## MAPRE3 (Microtubule associated protein RP/EB family member 3), Chlorocebus sabaeus

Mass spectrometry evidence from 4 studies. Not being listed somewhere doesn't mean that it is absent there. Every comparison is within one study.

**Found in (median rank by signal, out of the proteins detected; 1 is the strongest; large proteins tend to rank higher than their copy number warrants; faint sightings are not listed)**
- Vero E6 cells (Chlorocebus sabaeus with Severe acute respiratory syndrome coronavirus 2) | #300 of 4400 (3 studies, 280 to 840)
- Vero E6 cells | #390 of 5100 (2 studies, 340 to 440)
- COS-7 cells | #1200 of 7900 (1 study)